Zfp982 Zinc finger protein 982 OS, Mus musculus

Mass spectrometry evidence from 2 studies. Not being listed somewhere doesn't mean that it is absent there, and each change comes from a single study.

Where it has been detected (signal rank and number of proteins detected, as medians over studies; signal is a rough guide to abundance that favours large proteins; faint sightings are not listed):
- naive CD4+ T cells — #1700 of 3100 (1 study)
- embryonic stem cells — #4300 of 7200 (1 study)

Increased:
- naive CD4+ T cells purified from spleens of mice; 24 h activation with anti-CD3/CD28 vs resting, young mice: 2.2× (n=3)